== Equus caballus RPL38 Large ribosomal subunit protein eL38 ==

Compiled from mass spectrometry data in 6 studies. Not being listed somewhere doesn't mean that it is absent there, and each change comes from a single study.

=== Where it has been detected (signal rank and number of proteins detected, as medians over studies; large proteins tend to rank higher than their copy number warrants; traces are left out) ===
articular cartilage	no. 240 of 3000 (1 study)
deep digital flexor tendon	no. 640 of 3900 (1 study)
endometrium	no. 620 of 2000 (1 study)
dental pulp	no. 430 of 880 (1 study)
superficial digital flexor tendon	no. 990 of 4600 (1 study)
common digital extensor tendon	no. 1000 of 3800 (1 study)
myofibroblasts	no. 1200 of 3200 (1 study)
left atrium	no. 1800 of 4500 (1 study)
left ventricle	no. 1800 of 4500 (1 study)
right ventricle	no. 1800 of 4600 (1 study)
right atrium	no. 2200 of 4800 (1 study)

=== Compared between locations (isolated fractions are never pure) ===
Equus caballus | deep digital flexor tendon vs common digital extensor tendon | 1.8x higher (n=19)